## USP10 (Ubiquitin carboxyl-terminal hydrolase 10), Gallus gallus

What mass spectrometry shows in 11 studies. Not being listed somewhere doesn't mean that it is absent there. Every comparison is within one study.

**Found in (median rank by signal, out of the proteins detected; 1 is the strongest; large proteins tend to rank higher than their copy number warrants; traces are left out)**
* midbrain | rank 360 of 5800 (1 study)
* bursa of Fabricius (Gallus gallus with Reticuloendotheliosis virus) | rank 420 of 5600 (1 study)
* DT40 cells | rank 400 of 5100 (2 studies, 270 to 530)
* DF-1 cells | rank 410 of 2800 (1 study)
* DF-1 cells (Gallus gallus with Infectious bursal disease virus) | rank 410 of 2900 (1 study)
* chondrogenic micromass culture | rank 1000 of 5900 (1 study)
* embryonic fibroblasts | rank 680 of 2300 (1 study)
* brain | rank 1200 of 6300 (1 study)
* egg tooth | rank 640 of 1400 (1 study)
* upper beak epithelium | rank 670 of 1500 (1 study)
* liver | rank 2000 of 5300 (1 study)

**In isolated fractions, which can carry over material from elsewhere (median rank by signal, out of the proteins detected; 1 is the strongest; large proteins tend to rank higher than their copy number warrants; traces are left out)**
* DT40 cells, chromatin | rank 380 of 4200 (1 study)

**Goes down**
* chondrogenic micromass cultures from chicken embryonic limb bud chondroprogenitor cells | day 15 vs day 1 of chondrogenic culture | 2.2-fold (n=3)
* chondrogenic micromass cultures from chicken embryonic limb bud chondroprogenitor cells | day 6 vs day 1 of chondrogenic culture | 1.7-fold (n=3)

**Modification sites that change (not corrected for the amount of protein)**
* S197 phosphorylation (Q5ZJN4): chicken embryos (blastoderm) | cold storage at 16 °C for 1 day vs fresh | 1.5-fold higher (n=3)
* S197 phosphorylation (Q5ZJN4): chicken embryos (blastoderm) | diapause (cold storage at 16 °C for about a week) vs fresh | 1.6-fold higher (n=3)
* S563 phosphorylation (Q5ZJN4): chicken embryos (blastoderm) | diapause (cold storage at 16 °C for about a week) vs fresh | 1.7-fold higher (n=3)